**At2g04570 – GDSL esterase/lipase At2g04570 in Arabidopsis thaliana [Q9SJB4]**

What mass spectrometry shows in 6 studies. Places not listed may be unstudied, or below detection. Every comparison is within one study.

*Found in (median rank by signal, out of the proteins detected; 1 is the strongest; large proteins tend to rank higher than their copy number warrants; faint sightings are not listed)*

* leaf — #2100 of 4300 (1 study)
* seedling — #3200 of 5500 (2 studies, 2600 to 3800)
* whole plant — #6000 of 10000 (1 study)

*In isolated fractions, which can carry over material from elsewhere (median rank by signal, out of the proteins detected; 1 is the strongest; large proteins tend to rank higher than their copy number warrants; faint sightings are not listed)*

* hypocotyl, cytosol — #790 of 2900 (1 study)

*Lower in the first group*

* Arabidopsis thaliana plants; carbon starvation vs control with carbon, in atg5 knockout: quantified only in atg5 control (n=4)
* Arabidopsis thaliana plants; carbon starvation vs control with carbon, in atg7 knockout: quantified only in atg7 control (n=4)